== Arylacetamide deacetylase-like 2 (AADACL2), Homo sapiens ==

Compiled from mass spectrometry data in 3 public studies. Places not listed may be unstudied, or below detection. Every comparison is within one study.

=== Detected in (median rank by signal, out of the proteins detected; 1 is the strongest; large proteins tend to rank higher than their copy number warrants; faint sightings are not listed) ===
- organotypic epidermis: no. 3000 of 6700 (1 study)
- stratum corneum: no. 2400 of 3500 (1 study)

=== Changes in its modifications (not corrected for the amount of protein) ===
- Y58 and/or S63 phosphorylation (Q6P093): human retinal pigment epithelial cells; okadaic acid vs untreated: 1.4-fold lower (n=3)